Caenorhabditis elegans plp-1 Transcriptional activator plp-1

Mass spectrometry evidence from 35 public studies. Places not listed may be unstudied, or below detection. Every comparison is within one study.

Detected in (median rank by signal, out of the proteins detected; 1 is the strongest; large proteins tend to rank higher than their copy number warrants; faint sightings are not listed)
gonad: no. 220 of 2500 (1 study)
dauer larva: no. 270 of 3100 (1 study)
whole animal: no. 360 of 4700 (4 studies, 230 to 460)
germline: no. 140 of 720 (1 study)
embryo: no. 230 of 1900 (1 study)
larva: no. 310 of 3300 (1 study)
L4 larva: no. 370 of 3800 (2 studies, 330 to 400)
whole body: no. 450 of 5100 (9 studies, middle half 320 to 620)
whole organism: no. 390 of 3800 (7 studies, 210 to 630)
young adult: no. 460 of 3000 (4 studies, 250 to 520)
adult worm: no. 470 of 2100 (1 study)
gravid adult: no. 630 of 3400 (1 study)
intestine: no. 760 of 2100 (1 study)
whole worm: no. 760 of 1400 (1 study)

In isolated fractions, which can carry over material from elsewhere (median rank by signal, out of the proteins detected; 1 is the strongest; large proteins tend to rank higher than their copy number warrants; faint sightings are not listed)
L4 larva, mitochondria: no. 320 of 5900 (1 study)
whole-animal lysate, insoluble fraction: no. 230 of 2700 (1 study)
whole animal, insoluble fraction: no. 340 of 3900 (1 study)
whole animal, polysomes: no. 410 of 2900 (1 study)
whole-animal lysate, soluble fraction: no. 600 of 4000 (1 study)

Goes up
insoluble protein aggregates from Caenorhabditis elegans; day 6 vs day 0, wild type: 1.6-fold (n=3)

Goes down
insoluble fraction of lysate from non-synchronized hsp-17 deletion Caenorhabditis elegans heated at 37 °C; added Sip1 vs no added chaperone: 2.3-fold (n=4)

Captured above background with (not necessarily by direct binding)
streptavidin bead pull-downs from gravid adult Caenorhabditis elegans lysate; unmodified C RNA bait vs beads only: 5.7-fold (n=3)
anti-GFP nanobody pull-downs from embryo extracts of C. elegans expressing GFP-3xFLAG-CMTR-1; GFP-CMTR-1 pull-down vs control beads: 4-fold (n=4)
oligo(dT) pull-downs from young adult wild-type Caenorhabditis elegans worms; UV-crosslinked vs non-crosslinked oligo(dT) capture, wild type: 74-fold (n=2)
oligo(dT) pull-downs from young adult vhl-1(ok161) mutant Caenorhabditis elegans worms; UV-crosslinked vs non-crosslinked oligo(dT) capture, vhl-1(ok161) mutant: 24-fold (n=2)

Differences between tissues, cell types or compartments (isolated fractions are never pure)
Caenorhabditis elegans; gonad vs intestine, single-worm tissue: 4.5-fold higher (n=6)
Caenorhabditis elegans; gonad vs intestine, tissue pooled from five worms: 3.1-fold higher (n=4)
Caenorhabditis elegans; gonad vs intestine: 4.7-fold higher (n=3)